## Mitofissin (ATG44) in Saccharomyces cerevisiae

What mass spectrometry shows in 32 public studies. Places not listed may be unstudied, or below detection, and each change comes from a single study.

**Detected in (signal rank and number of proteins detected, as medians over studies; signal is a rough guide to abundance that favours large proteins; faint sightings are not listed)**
- cultured cells: #1800 of 3800 (22 studies, middle half 1200 to 2200)

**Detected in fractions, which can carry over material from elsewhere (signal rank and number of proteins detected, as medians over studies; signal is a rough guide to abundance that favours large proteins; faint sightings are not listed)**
- cultured cells, mitochondria: #420 of 2600 (3 studies, 410 to 650)
- cultured cells, ER membranes, Rtn1 immunoisolation: #420 of 1600 (1 study)
- cultured cells, carbonate-washed membranes: #840 of 2900 (1 study)

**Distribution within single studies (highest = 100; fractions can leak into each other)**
- fractions of cultured cells: ER membranes, Rtn1 immunoisolation 100, carbonate-washed membranes 35, crude membranes 19, whole 13
- fractions of cultured cells: 3,000 g pellet 100, 1,000 g pellet 90, 6,000 g pellet 38, 12,000 g pellet 7

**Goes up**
- tunicamycin (4 h) vs untreated, in wild-type Saccharomyces cerevisiae cells grown in SCD medium: 1.5-fold (n=4)
- 2 h glycerol at 37°C vs glucose, wild type, in Saccharomyces cerevisiae BY4741 cells: 1.7-fold (n=4)

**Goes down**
- nitrogen limitation (C/N 50) vs carbon limitation, in Saccharomyces cerevisiae chemostat cultures at dilution rate 0.2 per hour: 1.3-fold (n=2)
- 2 h recovery vs YPE growth, wild type, in Saccharomyces cerevisiae cells: 1.6-fold (n=3)
- desiccated and rehydrated soluble fraction vs total lysate, in clarified lysate of Saccharomyces cerevisiae BY4742 cells from log-phase culture: 3.8-fold (n=3)

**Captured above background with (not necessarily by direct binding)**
- Mic60-PA pull-down vs untagged wild-type control, in Protein A affinity purifications from Saccharomyces cerevisiae mitochondria: 14-fold (n=4)
- Psd1-His vs untagged wild type, in Psd1-His containing complexes from mitochondria of Saccharomyces cerevisiae: 7.9-fold (n=4)
- intermembrane space APEX vs no APEX, wild type, in streptavidin pull-downs of biotinylated proteins from isolated mitochondria of Saccharomyces cerevisiae: quantified only in WT IMS-APEX (n=4)